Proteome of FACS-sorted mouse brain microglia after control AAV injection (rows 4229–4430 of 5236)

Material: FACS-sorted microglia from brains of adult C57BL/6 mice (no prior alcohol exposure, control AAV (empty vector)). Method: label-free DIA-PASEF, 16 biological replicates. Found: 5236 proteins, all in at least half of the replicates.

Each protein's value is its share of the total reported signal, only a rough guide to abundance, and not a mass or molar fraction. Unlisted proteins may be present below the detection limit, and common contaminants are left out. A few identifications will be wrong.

rank	gene	name	abundance (ppm)	found_in
4229	Rhoc	Rho-related GTP-binding protein RhoC	19	16/16
4230	Rab12	Ras-related protein Rab-12	19	16/16
4231	Gle1	mRNA export factor GLE1	19	16/16
4232	Cd86	T-lymphocyte activation antigen CD86	19	15/16
4233	Chd2	Chromodomain-helicase-DNA-binding protein 2	19	15/16
4234	Pacs2	Phosphofurin acidic cluster sorting protein 2	19	16/16
4235	Parp9	Protein mono-ADP-ribosyltransferase PARP9	19	16/16
4236	Znf668	Zinc finger protein 668	19	16/16
4237	Rasa3	Ras GTPase-activating protein 3	19	16/16
4238	Aplf	Aprataxin and PNK-like factor	19	14/16
4239	Ing5	Inhibitor of growth protein 5	19	14/16
4240	Elac2	Zinc phosphodiesterase ELAC protein 2	19	16/16
4241	Ube4a	Ubiquitin conjugation factor E4 A	19	16/16
4242	Tppp3	Tubulin polymerization-promoting protein family member 3	19	16/16
4243	Cacna2d1	Voltage-dependent calcium channel subunit alpha-2/delta-1	19	12/16
4244	Apod	Apolipoprotein D	19	10/16
4245	Oxa1l	Mitochondrial inner membrane protein OXA1L	19	13/16
4246	Chmp7	Charged multivesicular body protein 7	19	14/16
4247	Ythdf1	YTH domain-containing family protein 1	19	16/16
4248	Rab23	Ras-related protein Rab-23	19	13/16
4249	Atp8a2	Phospholipid-transporting ATPase IB	19	15/16
4250	Jun	Transcription factor Jun	19	16/16
4251	Wdr3	WD repeat-containing protein 3	19	16/16
4252	Rabggtb	Geranylgeranyl transferase type-2 subunit beta	19	16/16
4253	Pld1	Phospholipase D1	19	16/16
4254	Daxx	Death domain-associated protein 6	19	12/16
4255	Apba1	Amyloid-beta A4 precursor protein-binding family A member 1	19	15/16
4256	Ndel1	Nuclear distribution protein nudE-like 1	19	10/16
4257	Ccdc51	Mitochondrial potassium channel	19	16/16
4258	Zfp37	Zinc finger protein 37	19	16/16
4259	Med6	Mediator of RNA polymerase II transcription subunit 6	19	15/16
4260	Gm14325	Predicted gene 14325	19	11/16
4261	Pnpla7	Patatin-like phospholipase domain-containing protein 7	19	16/16
4262	Crym	Ketimine reductase mu-crystallin	19	13/16
4263	Yju2	Splicing factor YJU2	19	16/16
4264	Prpf40b	Pre-mRNA-processing factor 40 homolog B	19	16/16
4265	Prr14	Proline-rich protein 14	19	13/16
4266	Fbxo28	F-box only protein 28	19	16/16
4267	Fryl	FRY like transcription coactivator	19	12/16
4268	Uqcc1	Ubiquinol-cytochrome c reductase complex assembly factor 1	19	16/16
4269	Cbx4	E3 SUMO-protein ligase CBX4	18	15/16
4270	Septin4	Septin-4	18	14/16
4271	Cdc123	Translation initiation factor eIF2 assembly protein	18	16/16
4272	Dnaja4	DnaJ homolog subfamily A member 4	18	16/16
4273	Nfxl1	Nuclear transcription factor, X-box binding-like 1	18	15/16
4274	Gpm6b	Neuronal membrane glycoprotein M6-b	18	12/16
4275	Akna	Microtubule organization protein AKNA	18	15/16
4276	Pip4p1	Type 1 phosphatidylinositol 4,5-bisphosphate 4-phosphatase	18	11/16
4277	Timm22	Mitochondrial import inner membrane translocase subunit Tim22	18	14/16
4278	Far1	Fatty acyl-CoA reductase 1	18	16/16
4279	Coro2a	Coronin-2A	18	15/16
4280	Cox7a2l	Cytochrome c oxidase subunit 7A2-like, mitochondrial	18	15/16
4281	Fam107b	Protein FAM107B	18	16/16
4282	Mblac1	Metallo-beta-lactamase domain-containing protein 1	18	16/16
4283	Kat8	Histone acetyltransferase KAT8	18	12/16
4284	Fkbp7	Peptidyl-prolyl cis-trans isomerase FKBP7	18	15/16
4285	Gga3	ADP-ribosylation factor-binding protein GGA3	18	14/16
4286	Ddx27	Probable ATP-dependent RNA helicase DDX27	18	15/16
4287	Lsg1	Large subunit GTPase 1 homolog	18	16/16
4288	Tnks1bp1	182 kDa tankyrase-1-binding protein	18	16/16
4289	Pi4ka	Phosphatidylinositol 4-kinase alpha	18	13/16
4290	Znf830	Zinc finger protein 830	18	16/16
4291	Ino80e	INO80 complex subunit E	18	16/16
4292	Utp11	Probable U3 small nucleolar RNA-associated protein 11	18	16/16
4293	Adam15	Disintegrin and metalloproteinase domain-containing protein 15	18	11/16
4294	Wdr74	WD repeat-containing protein 74	18	16/16
4295	Gabarapl1	Gamma-aminobutyric acid receptor-associated protein-like 1	18	11/16
4296	Marcksl1	MARCKS-related protein	18	16/16
4297	Nckipsd	NCK-interacting protein with SH3 domain	18	16/16
4298	Gde1	Glycerophosphodiester phosphodiesterase 1	18	16/16
4299	Lrrfip2	Leucine-rich repeat flightless-interacting protein 2	18	10/16
4300	Gabpb2	GA-binding protein subunit beta-2	18	14/16
4301	Dera	Deoxyribose-phosphate aldolase	18	10/16
4302	Fbxo38	F-box only protein 38	18	14/16
4303	Ing1	Inhibitor of growth protein 1	18	15/16
4304	Foxj3	Forkhead box protein J3	18	12/16
4305	Abcg2	Broad substrate specificity ATP-binding cassette transporter ABCG2	18	15/16
4306	Znf32	Zinc finger protein 32	18	16/16
4307	Map6	Microtubule-associated protein 6	18	15/16
4308	Dars2	Aspartate--tRNA ligase, mitochondrial	18	13/16
4309	Dcaf8	DDB1- and CUL4-associated factor 8	18	14/16
4310	Sptlc2	Serine palmitoyltransferase 2	18	13/16
4311	Ifih1	Interferon-induced helicase C domain-containing protein 1	18	15/16
4312	Ppp2ca	Serine/threonine-protein phosphatase 2A catalytic subunit alpha isoform	18	12/16
4313	Rsrp1	Arginine/serine-rich protein 1	18	15/16
4314	Utp15	U3 small nucleolar RNA-associated protein 15 homolog	18	15/16
4315	Smyd5	Protein-lysine N-trimethyltransferase SMYD5	18	16/16
4316	Phf21a	PHD finger protein 21A	18	16/16
4317	Mga	MAX gene-associated protein	18	14/16
4318	Phf8	Histone lysine demethylase PHF8	18	14/16
4319	Trappc9	Trafficking protein particle complex subunit 9	18	16/16
4320	Slc30a9	Proton-coupled zinc antiporter SLC30A9, mitochondrial	18	16/16
4321	Nr2c1	Nuclear receptor subfamily 2 group C member 1	18	16/16
4322	Wdr83	WD repeat domain-containing protein 83	18	16/16
4323	Dimt1	Dimethyladenosine transferase	18	16/16
4324	Med21	Mediator of RNA polymerase II transcription subunit 21	18	16/16
4325	Tubgcp3	Gamma-tubulin complex component 3	18	15/16
4326	Tmem192	Transmembrane protein 192	18	15/16
4327	Fcsk	L-fucose kinase	18	14/16
4328	Tap1	Antigen peptide transporter 1	18	16/16
4329	Bckdhb	2-oxoisovalerate dehydrogenase subunit beta, mitochondrial	18	11/16
4330	Gsdma3	Gasdermin-A3	18	10/16
4331	Bag3	BAG family molecular chaperone regulator 3	18	16/16
4332	Rrs1	Ribosome biogenesis regulatory protein homolog	18	16/16
4333	Clasp1	CLIP-associating protein 1	18	13/16
4334	Hddc2	5'-deoxynucleotidase HDDC2	17	16/16
4335	Irgm2	Immunity-related GTPase family M protein 2	17	14/16
4336	Map4k4	Mitogen-activated protein kinase kinase kinase kinase 4	17	16/16
4337	Map2k2	Dual specificity mitogen-activated protein kinase kinase 2	17	15/16
4338	Psmd10	26S proteasome non-ATPase regulatory subunit 10	17	15/16
4339	Rhot2	Mitochondrial Rho GTPase 2	17	15/16
4340	Trip10	Cdc42-interacting protein 4	17	10/16
4341	Gnai1	Guanine nucleotide-binding protein G(i) subunit alpha-1	17	15/16
4342	Ppm1l	Protein phosphatase 1L	17	13/16
4343	Rbl2	Retinoblastoma-like protein 2	17	16/16
4344	Card19	Caspase recruitment domain-containing protein 19	17	12/16
4345	Eif2b4	Translation initiation factor eIF2B subunit delta	17	15/16
4346	Pros1	Vitamin K-dependent protein S	17	11/16
4347	Pwwp3a	PWWP domain-containing DNA repair factor 3A	17	12/16
4348	Nf1	Neurofibromin	17	11/16
4349	Itga9	Integrin alpha-9	17	10/16
4350	Ddx18	ATP-dependent RNA helicase DDX18	17	16/16
4351	Sbf1	Myotubularin-related protein 5	17	12/16
4352	Sra1	Steroid receptor RNA activator 1	17	14/16
4353	Msl2	E3 ubiquitin-protein ligase MSL2	17	15/16
4354	Traf3ip3	TRAF3-interacting JNK-activating modulator	17	14/16
4355	Arhgef18	Rho guanine nucleotide exchange factor 18	17	10/16
4356	Krt8	Keratin, type II cytoskeletal 8	17	11/16
4357	Gfpt1	Glutamine--fructose-6-phosphate aminotransferase [isomerizing] 1	17	16/16
4358	Znf281	Zinc finger protein 281	17	15/16
4359	Rnaseh2c	Ribonuclease H2 subunit C	17	13/16
4360	Pwp2	Periodic tryptophan protein 2 homolog	17	15/16
4361	Pdcd11	Protein RRP5 homolog	17	16/16
4362	Senp1	Sentrin-specific protease 1	17	15/16
4363	Ank2	Ankyrin-2	17	14/16
4364	Slc7a5	Large neutral amino acids transporter small subunit 1	17	13/16
4365	Flad1	FAD synthase	17	16/16
4366	Ube2g1	Ubiquitin-conjugating enzyme E2 G1	17	12/16
4367	Fundc2	FUN14 domain-containing protein 2	17	12/16
4368	Xiap	E3 ubiquitin-protein ligase XIAP	17	15/16
4369	Iba57	Iron-sulfur cluster assembly factor IBA57, mitochondrial	17	14/16
4370	Kin	DNA/RNA-binding protein KIN17	17	16/16
4371	Phf11	PHD finger protein 11	17	14/16
4372	Hmbox1	Homeobox-containing protein 1	17	15/16
4373	Morc2a	ATPase MORC2A	17	15/16
4374	Plcb2	1-phosphatidylinositol 4,5-bisphosphate phosphodiesterase beta-2	17	15/16
4375	Ezh1	Histone-lysine N-methyltransferase EZH1	17	12/16
4376	Lpp	Lipoma-preferred partner homolog	17	16/16
4377	Ehmt2	Histone-lysine N-methyltransferase EHMT2	17	16/16
4378	Rdh11	Retinol dehydrogenase 11	17	16/16
4379	Smad2	Mothers against decapentaplegic homolog 2	17	14/16
4380	Sqstm1	Sequestosome-1	17	15/16
4381	Ddx56	Probable ATP-dependent RNA helicase DDX56	17	16/16
4382	Utp6	U3 small nucleolar RNA-associated protein 6 homolog	17	16/16
4383	Mfn1	Mitofusin-1	17	9/16
4384	Slc12a6	Solute carrier family 12 member 6	17	15/16
4385	Imp4	U3 small nucleolar ribonucleoprotein protein IMP4	17	11/16
4386	Ehmt1	Histone-lysine N-methyltransferase EHMT1	17	16/16
4387	Kdm6a	Lysine-specific demethylase 6A	17	16/16
4388	Ranbp9	Ran-binding protein 9	17	16/16
4389	Smim20	Small integral membrane protein 20	17	11/16
4390	Anapc4	Anaphase-promoting complex subunit 4	17	15/16
4391	Phykpl	5-phosphohydroxy-L-lysine phospho-lyase	17	16/16
4392	Pnisr	Arginine/serine-rich protein PNISR	17	13/16
4393	Glt8d1	Glycosyltransferase 8 domain-containing protein 1	17	14/16
4394	Dcaf5	DDB1- and CUL4-associated factor 5	17	16/16
4395	Mt-Cyb	Cytochrome b	17	10/16
4396	Ppp2r1b	Serine/threonine-protein phosphatase 2A 65 kDa regulatory subunit A beta isoform	17	16/16
4397	Trim56	E3 ubiquitin-protein ligase TRIM56	17	12/16
4398	Kyat1	Kynurenine--oxoglutarate transaminase 1	17	14/16
4399	Trmt10c	tRNA methyltransferase 10 homolog C	17	12/16
4400	Hspa12a	Heat shock 70 kDa protein 12A	17	15/16
4401	Dnajb14	DnaJ homolog subfamily B member 14	17	16/16
4402	Glb1l	Beta-galactosidase-1-like protein	17	13/16
4403	Edc3	Enhancer of mRNA-decapping protein 3	17	14/16
4404	Ciao2b	Cytosolic iron-sulfur assembly component 2B	17	12/16
4405	Banp	Protein BANP	17	15/16
4406	Alg2	Alpha-1,3/1,6-mannosyltransferase ALG2	17	15/16
4407	Mcm2	DNA replication licensing factor MCM2	17	16/16
4408	Limk1	LIM domain kinase 1	17	10/16
4409	Ggt1	Glutathione hydrolase 1 proenzyme	17	12/16
4410	Pibf1	Progesterone immunomodulatory binding factor 1	17	13/16
4411	Trim21	E3 ubiquitin-protein ligase TRIM21	17	13/16
4412	Dhx37	DEAH (Asp-Glu-Ala-His) box polypeptide 37	17	15/16
4413	Llgl1	Lethal(2) giant larvae protein homolog 1	16	15/16
4414	Pdlim2	PDZ and LIM domain protein 2	16	13/16
4415	Slc25a10	Mitochondrial dicarboxylate carrier	16	12/16
4416	Ppp2r5e	Serine/threonine-protein phosphatase 2A 56 kDa regulatory subunit epsilon isoform	16	13/16
4417	Atp2b2	Plasma membrane calcium-transporting ATPase 2	16	16/16
4418	Matk	Megakaryocyte-associated tyrosine-protein kinase	16	11/16
4419	Ecsit	Evolutionarily conserved signaling intermediate in Toll pathway, mitochondrial	16	13/16
4420	Stard3	StAR-related lipid transfer protein 3	16	12/16
4421	Ddx50	ATP-dependent RNA helicase DDX50	16	12/16
4422	Sat2	Thialysine N-epsilon-acetyltransferase	16	13/16
4423	Gstt2	Glutathione S-transferase theta-2	16	16/16
4424	Esf1	ESF1 homolog	16	13/16
4425	Itsn1	Intersectin-1	16	14/16
4426	Baz1a	Bromodomain adjacent to zinc finger domain protein 1A	16	15/16
4427	Ipo9	Importin-9	16	16/16
4428	Bag4	BAG family molecular chaperone regulator 4	16	16/16
4429	Pak1ip1	p21-activated protein kinase-interacting protein 1	16	15/16
4430	Ddx49	Probable ATP-dependent RNA helicase DDX49	16	10/16